**SOS1 (SOS Ras/Rac guanine nucleotide exchange factor 1), Gallus gallus**

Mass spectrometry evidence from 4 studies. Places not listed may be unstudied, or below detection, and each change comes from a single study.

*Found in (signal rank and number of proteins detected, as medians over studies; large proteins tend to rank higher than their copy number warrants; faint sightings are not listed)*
• chondrogenic micromass culture	no. 3100 of 5900 (1 study)
• bursa of Fabricius (Gallus gallus with Reticuloendotheliosis virus)	no. 3900 of 5600 (1 study)
• brain	no. 4400 of 6300 (1 study)

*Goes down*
• day 6 vs day 1 of chondrogenic culture [chondrogenic micromass cultures from chicken embryonic limb bud chondroprogenitor cells]: 3.6x (n=3)

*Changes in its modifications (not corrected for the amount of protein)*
• S1260 phosphorylation (A0A1D5PEZ2): diapause (cold storage at 16 °C for about a week) vs fresh [chicken embryos (blastoderm)]: 1.3x higher (n=3)
• S1260 phosphorylation (A0A1D5PEZ2): 4 h incubation at 37.8 °C vs diapause [chicken embryos (blastoderm)]: 1.3x lower (n=3)